H/ACA ribonucleoprotein complex subunit 2 (CTHT_0063460) in Chaetomium thermophilum

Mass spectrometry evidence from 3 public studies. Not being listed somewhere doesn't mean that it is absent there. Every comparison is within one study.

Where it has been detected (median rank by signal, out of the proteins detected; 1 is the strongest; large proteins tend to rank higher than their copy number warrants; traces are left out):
  cultured cells; rank 770 of 5000 (1 study)
  mycelium; rank 980 of 3700 (1 study)

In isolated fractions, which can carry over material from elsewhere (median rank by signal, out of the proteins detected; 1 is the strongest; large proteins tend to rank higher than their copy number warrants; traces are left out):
  cultured cells, high-molecular-weight SEC fractions; rank 560 of 3000 (1 study)